# Protein content of purified mitochondria from human HEK293T cells [1-308 of 2777]

Mitochondria were isolated from cultured human embryonic kidney HEK293T cells by differential centrifugation followed by a Percoll density gradient. The purified organelles were digested and the peptides measured by label-free mass spectrometry. This inventory served as a reference for a cross-linking approach that maps proteins to mitochondrial sub-compartments (outer membrane, intermembrane space, inner membrane and matrix).

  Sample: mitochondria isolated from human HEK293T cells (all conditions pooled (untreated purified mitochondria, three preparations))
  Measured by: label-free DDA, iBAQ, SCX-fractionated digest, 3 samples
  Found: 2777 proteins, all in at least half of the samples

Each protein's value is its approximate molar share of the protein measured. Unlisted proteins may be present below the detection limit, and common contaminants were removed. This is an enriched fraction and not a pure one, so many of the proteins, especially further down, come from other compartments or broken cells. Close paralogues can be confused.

rank	symbol	protein_name	share (%)	annotated_in
1	HSPD1	60 kDa heat shock protein, mitochondrial	3.3	mitochondrion
2	MDH2	Malate dehydrogenase, mitochondrial	2.3	mitochondrion
3	HSPE1	10 kDa heat shock protein, mitochondrial	2.3	mitochondrion
4	ATP5F1B	ATP synthase F(1) complex subunit beta, mitochondrial	1.8	mitochondrion
5	SSBP1	Single-stranded DNA-binding protein, mitochondrial	1.4	mitochondrion
6	C1QBP	Complement component 1 Q subcomponent-binding protein, mitochondrial	1.3	mitochondrion and nucleus
7	ATP5F1A	ATP synthase F(1) complex subunit alpha, mitochondrial	1.3	mitochondrion and cell membrane
8	PHB1	Prohibitin 1	1.1	mitochondrion and nucleus
9	HSPA9	Stress-70 protein, mitochondrial	1.1	mitochondrion and nucleus
10	HSD17B10	3-hydroxyacyl-CoA dehydrogenase type-2	0.9	mitochondrion
11	PHB2	Prohibitin-2	0.88	mitochondrion and cytoplasm
12	TUFM	Elongation factor Tu, mitochondrial	0.87	mitochondrion
13	SLC25A5	ADP/ATP translocase 2	0.83	mitochondrion and membrane
14	CYCS	Cytochrome c	0.78	mitochondrion
15	SHMT2	Serine hydroxymethyltransferase, mitochondrial	0.72	mitochondrion and cytoplasm
16	PRDX3	Thioredoxin-dependent peroxide reductase, mitochondrial	0.72	mitochondrion and cytoplasm
17	ATP5MG	ATP synthase F(0) complex subunit g, mitochondrial	0.64	mitochondrion
18	VDAC1	Non-selective voltage-gated ion channel VDAC1	0.62	mitochondrion and cell membrane
19	CS	Citrate synthase, mitochondrial	0.55	mitochondrion
20	TOMM22	Mitochondrial import receptor subunit TOM22 homolog	0.55	mitochondrion
21	ACAT1	Acetyl-CoA acetyltransferase, mitochondrial	0.53	mitochondrion
22	AK2	Adenylate kinase 2, mitochondrial	0.51	mitochondrion
23	MT-CO2	Cytochrome c oxidase subunit 2	0.47	mitochondrion
24	VDAC2	Non-selective voltage-gated ion channel VDAC2	0.47	mitochondrion and membrane
25	SFXN1	Sideroflexin-1	0.46	mitochondrion
26	PDHB	Pyruvate dehydrogenase E1 component subunit beta, mitochondrial	0.46	mitochondrion
27	ATP5PD	ATP synthase peripheral stalk subunit d, mitochondrial	0.46	mitochondrion
28	ATP5PF	ATP synthase peripheral stalk subunit F6, mitochondrial	0.45	mitochondrion
29	STOML2	Stomatin-like protein 2, mitochondrial	0.45	cell membrane and mitochondrion
30	ETFB	Electron transfer flavoprotein subunit beta	0.44	mitochondrion
31	UQCRC2	Cytochrome b-c1 complex subunit 2, mitochondrial	0.44	mitochondrion
32	TRAP1	Heat shock protein 75 kDa, mitochondrial	0.43	mitochondrion
33	ATP5PO	ATP synthase peripheral stalk subunit OSCP, mitochondrial	0.43	mitochondrion
34	PYCR1	Pyrroline-5-carboxylate reductase 1, mitochondrial	0.43	mitochondrion
35	COX4I1	Cytochrome c oxidase subunit 4 isoform 1, mitochondrial	0.43	mitochondrion
36	ETFA	Electron transfer flavoprotein subunit alpha, mitochondrial	0.42	mitochondrion
37	OAT	Ornithine aminotransferase, mitochondrial	0.42	mitochondrion
38	ATP5ME	ATP synthase F(0) complex subunit e, mitochondrial	0.41	mitochondrion
39	UQCRC1	Cytochrome b-c1 complex subunit 1, mitochondrial	0.41	mitochondrion
40	NDUFA5	NADH dehydrogenase [ubiquinone] 1 alpha subcomplex subunit 5	0.41	mitochondrion
41	COX5B	Cytochrome c oxidase subunit 5B, mitochondrial	0.39	mitochondrion
42	PYCR2	Pyrroline-5-carboxylate reductase 2	0.39	cytoplasm and mitochondrion
43	UQCRB	Cytochrome b-c1 complex subunit 7	0.39	mitochondrion
44	ECHS1	Enoyl-CoA hydratase, mitochondrial	0.38	mitochondrion
45	COX7A2	Cytochrome c oxidase subunit 7A2, mitochondrial	0.37	mitochondrion
46	SLC25A3	Solute carrier family 25 member 3	0.36	mitochondrion
47	SLIRP	SRA stem-loop-interacting RNA-binding protein, mitochondrial	0.34	mitochondrion and nucleus
48	COX6C	Cytochrome c oxidase subunit 6C	0.34	mitochondrion
49	HADHA	Trifunctional enzyme subunit alpha, mitochondrial	0.34	mitochondrion
50	ATP5F1C	ATP synthase F(1) complex subunit gamma, mitochondrial	0.33	mitochondrion
51	LRPPRC	Leucine-rich PPR motif-containing protein, mitochondrial	0.32	mitochondrion and nucleus
52	PDHA1	Pyruvate dehydrogenase E1 component subunit alpha, somatic form, mitochondrial	0.32	mitochondrion
53	HADH	Hydroxyacyl-coenzyme A dehydrogenase, mitochondrial	0.31	mitochondrion
54	COX5A	Cytochrome c oxidase subunit 5A, mitochondrial	0.3	mitochondrion
55	ATP5PB	ATP synthase peripheral stalk subunit b, mitochondrial	0.3	mitochondrion
56	HADHB	Trifunctional enzyme subunit beta, mitochondrial	0.3	mitochondrion and endoplasmic reticulum
57	ALDH2	Aldehyde dehydrogenase, mitochondrial	0.3	mitochondrion
58	SLC25A6	ADP/ATP translocase 3	0.3	mitochondrion and membrane
59	ALDH18A1	Delta-1-pyrroline-5-carboxylate synthase	0.3	mitochondrion
60	ATP5F1D	ATP synthase F(1) complex subunit delta, mitochondrial	0.29	mitochondrion
61	UQCRH	Cytochrome b-c1 complex subunit 6, mitochondrial	0.29	mitochondrion
62	TOMM40	Mitochondrial import receptor subunit TOM40 homolog	0.28	mitochondrion
63	TUBA1B/TUBA4A	Tubulin alpha-1B chain	0.28	cytoplasm and cytoskeleton
64	CKMT1A	Creatine kinase U-type, mitochondrial	0.28	mitochondrion
65	GRPEL1	GrpE protein homolog 1, mitochondrial	0.27	mitochondrion
66	CHCHD2/CHCHD2P9	Coiled-coil-helix-coiled-coil-helix domain-containing protein 2	0.27	nucleus and mitochondrion
67	DLD	Dihydrolipoyl dehydrogenase, mitochondrial	0.27	mitochondrion and nucleus
68	PRDX5	Peroxiredoxin-5, mitochondrial	0.27	mitochondrion and cytoplasm
69	ACO2	Aconitate hydratase, mitochondrial	0.27	mitochondrion
70	GAPDH	Glyceraldehyde-3-phosphate dehydrogenase	0.26	cytoplasm and cytosol
71	SDHA	Succinate dehydrogenase [ubiquinone] flavoprotein subunit, mitochondrial	0.26	mitochondrion
72	ALDH1B1	Aldehyde dehydrogenase X, mitochondrial	0.26	mitochondrion
73	TUBB4B	Tubulin beta-4B chain	0.25	cytoplasm and cytoskeleton
74	TIMM13	Mitochondrial import inner membrane translocase subunit Tim13	0.25	mitochondrion
75	GLUD1/GLUD2	Glutamate dehydrogenase 1, mitochondrial	0.25	mitochondrion and endoplasmic reticulum
76	YWHAE	14-3-3 protein epsilon	0.24	nucleus and cytoplasm
77	UQCRFS1/UQCRFS1P1	Cytochrome b-c1 complex subunit Rieske, mitochondrial	0.24	mitochondrion
78	AIFM1	Apoptosis-inducing factor 1, mitochondrial	0.24	mitochondrion and cytoplasm
79	COX6B1	Cytochrome c oxidase subunit 6B1	0.24	mitochondrion
80	HSP90AA1	Heat shock protein HSP 90-alpha	0.23	nucleus and cytoplasm
81	LONP1	Lon protease homolog, mitochondrial	0.23	mitochondrion
82	CFL1	Cofilin-1	0.23	nucleus and cytoplasm
83	TIMM9	Mitochondrial import inner membrane translocase subunit Tim9	0.23	mitochondrion
84	TOMM6	Mitochondrial import receptor subunit TOM6 homolog	0.22	mitochondrion
85	ACADM	Medium-chain specific acyl-CoA dehydrogenase, mitochondrial	0.22	mitochondrion
86	NDUFA4	Cytochrome c oxidase subunit NDUFA4	0.22	mitochondrion
87	SLC25A11	Mitochondrial 2-oxoglutarate/malate carrier protein	0.21	mitochondrion
88	NDUFA13	NADH dehydrogenase [ubiquinone] 1 alpha subcomplex subunit 13	0.21	mitochondrion and nucleus
89	TOMM20	Mitochondrial import receptor subunit TOM20 homolog	0.21	mitochondrion
90	NDUFAB1	Acyl carrier protein, mitochondrial	0.21	mitochondrion
91	NDUFB4	NADH dehydrogenase [ubiquinone] 1 beta subcomplex subunit 4	0.21	mitochondrion
92	SUCLG1	Succinate--CoA ligase [ADP/GDP-forming] subunit alpha, mitochondrial	0.2	mitochondrion
93	TSFM	Elongation factor Ts, mitochondrial	0.2	mitochondrion
94	ALDOA	Fructose-bisphosphate aldolase A	0.2	cytoplasm and myofibril
95	TIMM8A	Mitochondrial import inner membrane translocase subunit Tim8 A	0.2	mitochondrion
96	ECI1	Enoyl-CoA delta isomerase 1, mitochondrial	0.2	mitochondrion
97	PPIA	Peptidyl-prolyl cis-trans isomerase A	0.19	cytoplasm and secreted
98	LETM1	Mitochondrial proton/calcium exchanger protein	0.19	mitochondrion
99	RPLP2	Large ribosomal subunit protein P2	0.19	
100	ATP5IF1	ATPase inhibitor, mitochondrial	0.19	mitochondrion
101	HINT2	Adenosine 5'-monophosphoramidase HINT2	0.18	mitochondrion
102	TFAM	Transcription factor A, mitochondrial	0.18	mitochondrion
103	DARS2	Aspartate--tRNA ligase, mitochondrial	0.18	mitochondrion
104	PGAM5	Serine/threonine-protein phosphatase PGAM5, mitochondrial	0.18	mitochondrion
105	NDUFS1	NADH-ubiquinone oxidoreductase 75 kDa subunit, mitochondrial	0.18	mitochondrion
106	VDAC3	Non-selective voltage-gated ion channel VDAC3	0.18	mitochondrion and membrane
107	MTHFD2	Bifunctional methylenetetrahydrofolate dehydrogenase/cyclohydrolase, mitochondrial	0.17	mitochondrion
108	TIMM8B	Mitochondrial import inner membrane translocase subunit Tim8 B	0.17	mitochondrion
109	GATD3	Glutamine amidotransferase-like class 1 domain-containing protein 3, mitochondrial	0.17	mitochondrion
110	NDUFA2	NADH dehydrogenase [ubiquinone] 1 alpha subcomplex subunit 2	0.17	mitochondrion
111	DLAT	Dihydrolipoyllysine-residue acetyltransferase component of pyruvate dehydrogenase complex, mitochondrial	0.17	mitochondrion
112	MARCKS	Myristoylated alanine-rich C-kinase substrate	0.17	cell membrane and cytoplasm
113	UQCRQ	Cytochrome b-c1 complex subunit 8	0.17	mitochondrion
114	NDUFS3	NADH dehydrogenase [ubiquinone] iron-sulfur protein 3, mitochondrial	0.17	mitochondrion
115	NDUFA8	NADH dehydrogenase [ubiquinone] 1 alpha subcomplex subunit 8	0.17	mitochondrion
116	GOT2	Aspartate aminotransferase, mitochondrial	0.17	mitochondrion and cell membrane
117	ENO1	Alpha-enolase	0.16	cytoplasm and cell membrane
118	LYRM7	Complex III assembly factor LYRM7	0.16	mitochondrion
119	GCSH	Glycine cleavage system H protein, mitochondrial	0.16	mitochondrion
120	ACOT13	Acyl-coenzyme A thioesterase 13	0.16	cytoplasm and cytosol
121	CHCHD3	MICOS complex subunit MIC19	0.16	mitochondrion and cytoplasm
122	SDHB	Succinate dehydrogenase [ubiquinone] iron-sulfur subunit, mitochondrial	0.16	mitochondrion
123	TRMT10C	tRNA methyltransferase 10 homolog C	0.16	mitochondrion
124	ATP5MK	ATP synthase F(0) complex subunit k, mitochondrial	0.16	mitochondrion
125	CHCHD4	Mitochondrial intermembrane space import and assembly protein 40	0.16	mitochondrion
126	MRPS7	Small ribosomal subunit protein uS7m	0.16	mitochondrion
127	NDUFB10	NADH dehydrogenase [ubiquinone] 1 beta subcomplex subunit 10	0.16	mitochondrion
128	IDH3B	Isocitrate dehydrogenase [NAD] subunit beta, mitochondrial	0.16	mitochondrion
129	ECH1	Delta(3,5)-Delta(2,4)-dienoyl-CoA isomerase, mitochondrial	0.16	mitochondrion and peroxisome
130	DLST	Dihydrolipoyllysine-residue succinyltransferase component of 2-oxoglutarate dehydrogenase complex, mitochondrial	0.16	mitochondrion and nucleus
131	MIF	Macrophage migration inhibitory factor	0.16	secreted and cytoplasm
132	MRPL41	Large ribosomal subunit protein mL41	0.16	mitochondrion
133	TIMM44	Mitochondrial import inner membrane translocase subunit TIM44	0.16	mitochondrion
134	COX7C	Cytochrome c oxidase subunit 7C, mitochondrial	0.15	mitochondrion
135	MRPL11	Large ribosomal subunit protein uL11m	0.15	mitochondrion
136	TIMM50	Mitochondrial import inner membrane translocase subunit TIM50	0.15	mitochondrion and nucleus
137	TOMM70	Mitochondrial import receptor subunit TOM70	0.15	mitochondrion
138	NDUFV1	NADH dehydrogenase [ubiquinone] flavoprotein 1, mitochondrial	0.15	mitochondrion
139	HSP90AB1	Heat shock protein HSP 90-beta	0.15	cytoplasm and melanosome
140	MRPS25	Small ribosomal subunit protein mS25	0.15	mitochondrion
141	AGK	Acylglycerol kinase, mitochondrial	0.15	mitochondrion
142	RPLP1	Large ribosomal subunit protein P1	0.15	
143	CYC1	Cytochrome c1, heme protein, mitochondrial	0.15	mitochondrion
144	IDH3A	Isocitrate dehydrogenase [NAD] subunit alpha, mitochondrial	0.15	mitochondrion
145	TACO1	Translational activator of cytochrome c oxidase 1	0.15	mitochondrion
146	HDHD5	Haloacid dehalogenase-like hydrolase domain-containing 5	0.15	
147	FH	Fumarate hydratase, mitochondrial	0.14	mitochondrion and cytoplasm
148	GLRX5	Glutaredoxin-related protein 5, mitochondrial	0.14	mitochondrion
149	PRDX1	Peroxiredoxin-1	0.14	cytoplasm and melanosome
150	NDUFB9	NADH dehydrogenase [ubiquinone] 1 beta subcomplex subunit 9	0.14	mitochondrion
151	LDHB	L-lactate dehydrogenase B chain	0.14	cytoplasm and mitochondrion
152	GRSF1	G-rich sequence factor 1	0.14	mitochondrion and cytoplasm
153	HSPA8	Heat shock cognate 71 kDa protein	0.14	cytoplasm and melanosome
154	MIX23	Protein MIX23	0.14	
155	HIGD2A	HIG1 domain family member 2A, mitochondrial	0.14	mitochondrion
156	MTCH2	Mitochondrial carrier homolog 2	0.14	mitochondrion
157	HSPA1B/HSPA1A	Heat shock 70 kDa protein 1B	0.14	cytoplasm and cytoskeleton
158	TOMM7	Mitochondrial import receptor subunit TOM7 homolog	0.13	mitochondrion
159	H2AC14/H2AC12/H2AJ/…	Histone H2A type 1-J	0.13	nucleus and chromosome
160	PMPCB	Mitochondrial-processing peptidase subunit beta	0.13	mitochondrion
161	PPIF	Peptidyl-prolyl cis-trans isomerase F, mitochondrial	0.13	mitochondrion
162	ABHD10	Palmitoyl-protein thioesterase ABHD10, mitochondrial	0.13	mitochondrion
163	MRPS6	Small ribosomal subunit protein bS6m	0.13	mitochondrion
164	SUCLG2	Succinate--CoA ligase [GDP-forming] subunit beta, mitochondrial	0.13	mitochondrion
165	MRPL50	Large ribosomal subunit protein mL50	0.13	mitochondrion
166	PCK2	Phosphoenolpyruvate carboxykinase [GTP], mitochondrial	0.13	mitochondrion
167	DIABLO	Diablo IAP-binding mitochondrial protein	0.13	mitochondrion and cytoplasm
168	PSAP	Prosaposin	0.13	lysosome and secreted
169	CYB5R3	NADH-cytochrome b5 reductase 3	0.13	endoplasmic reticulum and mitochondrion
170	IDH2	Isocitrate dehydrogenase [NADP], mitochondrial	0.12	mitochondrion
171	CLPP	ATP-dependent Clp protease proteolytic subunit, mitochondrial	0.12	mitochondrion
172	NDUFA3	NADH dehydrogenase [ubiquinone] 1 alpha subcomplex subunit 3	0.12	mitochondrion
173	PNPT1	Polyribonucleotide nucleotidyltransferase 1, mitochondrial	0.12	cytoplasm and mitochondrion
174	YWHAZ	14-3-3 protein zeta/delta	0.12	cytoplasm and melanosome
175	MRPS22	Small ribosomal subunit protein mS22	0.12	mitochondrion
176	SLC25A10	Mitochondrial dicarboxylate carrier	0.12	mitochondrion
177	NDUFS5	NADH dehydrogenase [ubiquinone] iron-sulfur protein 5	0.12	mitochondrion
178	MARCKSL1	MARCKS-related protein	0.12	cytoplasm and cytoskeleton
179	PFN1	Profilin-1	0.11	cytoplasm and cytoskeleton
180	CMC1	COX assembly mitochondrial protein homolog	0.11	mitochondrion
181	PMPCA	Mitochondrial-processing peptidase subunit alpha	0.11	mitochondrion
182	NDUFV2	NADH dehydrogenase [ubiquinone] flavoprotein 2, mitochondrial	0.11	mitochondrion
183	NDUFB1	NADH dehydrogenase [ubiquinone] 1 beta subcomplex subunit 1	0.11	mitochondrion
184	CALM2	Calmodulin	0.11	
185	MRPS23	Small ribosomal subunit protein mS23	0.11	mitochondrion
186	AK4	Adenylate kinase 4, mitochondrial	0.11	mitochondrion
187	NDUFA12	NADH dehydrogenase [ubiquinone] 1 alpha subcomplex subunit 12	0.11	mitochondrion
188	MRPL57	Large ribosomal subunit protein mL63	0.11	mitochondrion
189	MRPL4	Large ribosomal subunit protein uL4m	0.11	mitochondrion
190	TPI1	Triosephosphate isomerase	0.11	cytoplasm
191	NDUFA10	NADH dehydrogenase [ubiquinone] 1 alpha subcomplex subunit 10, mitochondrial	0.11	mitochondrion
192	IARS2	Isoleucine--tRNA ligase, mitochondrial	0.11	mitochondrion
193	ACAA2	3-ketoacyl-CoA thiolase, mitochondrial	0.11	mitochondrion
194	NDUFA6	NADH dehydrogenase [ubiquinone] 1 alpha subcomplex subunit 6	0.11	mitochondrion
195	H4C1	Histone H4	0.11	nucleus and chromosome
196	ATAD3A	ATPase family AAA domain-containing protein 3A	0.11	mitochondrion
197	CKB	Creatine kinase B-type	0.11	cytoplasm and cytosol
198	MCCC2	Methylcrotonoyl-CoA carboxylase beta chain, mitochondrial	0.11	mitochondrion
199	PLS3	Plastin-3	0.11	cytoplasm
200	MRPL53	Large ribosomal subunit protein mL53	0.11	mitochondrion
201	NDUFS6	NADH dehydrogenase [ubiquinone] iron-sulfur protein 6, mitochondrial	0.1	mitochondrion
202	NDUFS2	NADH dehydrogenase [ubiquinone] iron-sulfur protein 2, mitochondrial	0.1	mitochondrion
203	COX17	Cytochrome c oxidase copper chaperone	0.1	mitochondrion and cytoplasm
204	LAMTOR5	Ragulator complex protein LAMTOR5	0.1	lysosome and cytoplasm
205	HIBADH	3-hydroxyisobutyrate dehydrogenase, mitochondrial	0.1	mitochondrion
206	MRPL46	Large ribosomal subunit protein mL46	0.1	mitochondrion
207	RPS14	Small ribosomal subunit protein uS11	0.1	cytoplasm and nucleus
208	NIPSNAP1	Protein NipSnap homolog 1	0.1	mitochondrion
209	DAP3	Small ribosomal subunit protein mS29	0.1	mitochondrion
210	KGD4	Alpha-ketoglutarate dehydrogenase component 4	0.1	mitochondrion
211	MRPL13	Large ribosomal subunit protein uL13m	0.1	mitochondrion
212	MRPL10	Large ribosomal subunit protein uL10m	0.1	mitochondrion
213	MRPS33	Small ribosomal subunit protein mS33	0.1	mitochondrion
214	GLA	Alpha-galactosidase A	0.1	lysosome
215	MRPL40	Large ribosomal subunit protein mL40	0.098	mitochondrion
216	MRPS18B	Small ribosomal subunit protein mS40	0.098	mitochondrion
217	COA6	Cytochrome c oxidase assembly factor 6 homolog	0.097	mitochondrion
218	MRPS17	Small ribosomal subunit protein uS17m	0.096	mitochondrion
219	TOMM5	Mitochondrial import receptor subunit TOM5 homolog	0.096	mitochondrion
220	PKM	Pyruvate kinase PKM	0.096	cytoplasm and nucleus
221	MRPL1	Large ribosomal subunit protein uL1m	0.095	mitochondrion
222	GFM1	Elongation factor G, mitochondrial	0.094	mitochondrion
223	ME2	NAD-dependent malic enzyme, mitochondrial	0.093	mitochondrion
224	MRPL48	Large ribosomal subunit protein mL48	0.093	mitochondrion
225	LAP3	Cytosol aminopeptidase	0.093	cytoplasm
226	MRPS21	Small ribosomal subunit protein bS21m	0.093	mitochondrion
227	NDUFS8	NADH dehydrogenase [ubiquinone] iron-sulfur protein 8, mitochondrial	0.093	mitochondrion
228	MRPL54	Large ribosomal subunit protein mL54	0.092	mitochondrion
229	PPA2	Inorganic pyrophosphatase 2, mitochondrial	0.092	mitochondrion
230	TUBB	Tubulin beta chain	0.092	cytoplasm and cytoskeleton
231	MRPL52	Large ribosomal subunit protein mL52	0.092	mitochondrion
232	SLC25A13	Electrogenic aspartate/glutamate antiporter SLC25A13, mitochondrial	0.092	mitochondrion
233	MRPS35	Small ribosomal subunit protein mS35	0.092	mitochondrion
234	TAGLN2	Transgelin-2	0.091	
235	MT-ATP8	ATP synthase F(0) complex subunit 8	0.091	mitochondrion
236	NDUFC2/NDUFC2-KCTD14	NADH dehydrogenase [ubiquinone] 1 subunit C2	0.091	mitochondrion
237	NME2	Nucleoside diphosphate kinase B	0.091	cytoplasm and cell projection
238	MTX2	Metaxin-2	0.091	mitochondrion
239	SLC25A1	Tricarboxylate transport protein, mitochondrial	0.09	mitochondrion
240	SUCLA2	Succinate--CoA ligase [ADP-forming] subunit beta, mitochondrial	0.09	mitochondrion
241	MRPS27	Small ribosomal subunit protein mS27	0.087	cytoplasm and mitochondrion
242	MRPL14	Large ribosomal subunit protein uL14m	0.087	mitochondrion
243	PTMA	Prothymosin alpha	0.087	nucleus
244	NDUFB8	NADH dehydrogenase [ubiquinone] 1 beta subcomplex subunit 8, mitochondrial	0.086	mitochondrion
245	COA3	Cytochrome c oxidase assembly factor 3 homolog, mitochondrial	0.085	mitochondrion
246	PITRM1	Presequence protease, mitochondrial	0.085	mitochondrion
247	MRPL58	Large ribosomal subunit protein mL62	0.085	mitochondrion
248	MRPL16	Large ribosomal subunit protein uL16m	0.085	mitochondrion
249	IDH3G	Isocitrate dehydrogenase [NAD] subunit gamma, mitochondrial	0.084	mitochondrion
250	MTHFD1L	Monofunctional C1-tetrahydrofolate synthase, mitochondrial	0.084	mitochondrion
251	HSPA5	Endoplasmic reticulum chaperone BiP	0.084	endoplasmic reticulum and melanosome
252	MRPS34	Small ribosomal subunit protein mS34	0.084	mitochondrion
253	ISOC2	Isochorismatase domain-containing protein 2	0.084	cytoplasm and nucleus
254	MT-ND1	NADH-ubiquinone oxidoreductase chain 1	0.083	mitochondrion
255	ALDH7A1	Alpha-aminoadipic semialdehyde dehydrogenase	0.083	cytoplasm and cytosol
256	MRPL49	Large ribosomal subunit protein mL49	0.082	mitochondrion
257	LDHA	L-lactate dehydrogenase A chain	0.081	cytoplasm
258	MRPL15	Large ribosomal subunit protein uL15m	0.081	mitochondrion
259	CPOX	Oxygen-dependent coproporphyrinogen-III oxidase, mitochondrial	0.081	mitochondrion
260	MRPL44	Large ribosomal subunit protein mL44	0.081	mitochondrion
261	UQCC2	Ubiquinol-cytochrome c reductase complex assembly factor 2	0.08	mitochondrion
262	MMAB	Corrinoid adenosyltransferase MMAB	0.08	mitochondrion
263	SOD1	Superoxide dismutase [Cu-Zn]	0.079	cytoplasm and nucleus
264	ACAD9	Complex I assembly factor ACAD9, mitochondrial	0.078	mitochondrion
265	EIF5A/EIF5AL1/EIF5A2	Eukaryotic translation initiation factor 5A-1	0.078	cytoplasm and nucleus
266	NDUFAF3	NADH dehydrogenase [ubiquinone] 1 alpha subcomplex assembly factor 3	0.078	nucleus and mitochondrion
267	RPS8	Small ribosomal subunit protein eS8	0.078	cytoplasm and membrane
268	ATP1A1	Sodium/potassium-transporting ATPase subunit alpha-1	0.078	cell membrane and basolateral cell membrane
269	CYB5B	Cytochrome b5 type B	0.077	mitochondrion
270	MYL6	Myosin light polypeptide 6	0.077	
271	NDUFB3	NADH dehydrogenase [ubiquinone] 1 beta subcomplex subunit 3	0.077	mitochondrion
272	RPLP0/RPLP0P6	Large ribosomal subunit protein uL10	0.077	nucleus and cytoplasm
273	CRYZ	Quinone oxidoreductase	0.077	cytoplasm
274	RANBP1	Ran-specific GTPase-activating protein	0.076	
275	MGME1	Mitochondrial genome maintenance exonuclease 1	0.076	mitochondrion
276	MRPS26	Small ribosomal subunit protein mS26	0.076	mitochondrion
277	MRPS11	Small ribosomal subunit protein uS11m	0.076	mitochondrion
278	MRPS16	Small ribosomal subunit protein bS16m	0.075	mitochondrion
279	NDUFA9	NADH dehydrogenase [ubiquinone] 1 alpha subcomplex subunit 9, mitochondrial	0.075	mitochondrion
280	MRPL23	Large ribosomal subunit protein uL23m	0.075	mitochondrion
281	NDUFA7	NADH dehydrogenase [ubiquinone] 1 alpha subcomplex subunit 7	0.074	mitochondrion
282	NDUFAF2	NADH dehydrogenase [ubiquinone] 1 alpha subcomplex assembly factor 2	0.074	mitochondrion
283	TIMM10	Mitochondrial import inner membrane translocase subunit Tim10	0.074	mitochondrion
284	EEF2	Elongation factor 2	0.074	cytoplasm and nucleus
285	MRPS10	Small ribosomal subunit protein uS10m	0.074	mitochondrion
286	MRRF	Ribosome-recycling factor, mitochondrial	0.073	mitochondrion
287	MRPS31	Small ribosomal subunit protein mS31	0.073	mitochondrion
288	FAM162A	Protein FAM162A	0.073	mitochondrion
289	MRPL27	Large ribosomal subunit protein bL27m	0.073	mitochondrion
290	NDUFB6	NADH dehydrogenase [ubiquinone] 1 beta subcomplex subunit 6	0.073	mitochondrion
291	RPS28	Small ribosomal subunit protein eS28	0.072	cytoplasm and cytosol
292	MRPS14	Small ribosomal subunit protein uS14m	0.072	mitochondrion
293	EIF4A1	Eukaryotic initiation factor 4A-I	0.072	cytoplasm and perinuclear region
294	PTCD3	Small ribosomal subunit protein mS39	0.071	mitochondrion
295	GGH	Gamma-glutamyl hydrolase	0.071	secreted and extracellular space
296	MRPL2	Large ribosomal subunit protein uL2m	0.071	mitochondrion
297	MRPL21	Large ribosomal subunit protein bL21m	0.071	mitochondrion
298	RPL35	Large ribosomal subunit protein uL29	0.07	cytoplasm
299	MRPL37	Large ribosomal subunit protein mL37	0.07	mitochondrion
300	MRPL24	Large ribosomal subunit protein uL24m	0.07	mitochondrion
301	MRPL55	Large ribosomal subunit protein mL55	0.07	mitochondrion
302	MRPL47	Large ribosomal subunit protein uL29m	0.07	mitochondrion
303	H2BC13/H2BC14/H2BC15/…	Histone H2B type 1-L	0.07	nucleus and chromosome
304	GNB1	Guanine nucleotide-binding protein G(I)/G(S)/G(T) subunit beta-1	0.07	
305	MRPL17	Large ribosomal subunit protein bL17m	0.069	mitochondrion
306	HSDL2	Hydroxysteroid dehydrogenase-like protein 2	0.069	peroxisome and mitochondrion
307	MRPL45	Large ribosomal subunit protein mL45	0.069	mitochondrion
308	SOD2	Superoxide dismutase [Mn], mitochondrial	0.069	mitochondrion

The most abundant proteins are matrix chaperones (HSPD1, HSPE1, HSPA9, TRAP1), ATP synthase and respiratory-chain subunits, TCA-cycle enzymes such as MDH2 and citrate synthase, and inner-membrane scaffolds such as the prohibitins. Outer-membrane proteins (VDAC1, VDAC2, TOMM22) and intermembrane-space cytochrome c also rank high. A few cytosolic proteins such as TCP1 and the proteasome subunit PSMA4 appear at low levels, reflecting material that co-purifies with even gradient-purified mitochondria. Values are each protein's molar share of total iBAQ intensity in the sample, not absolute amounts.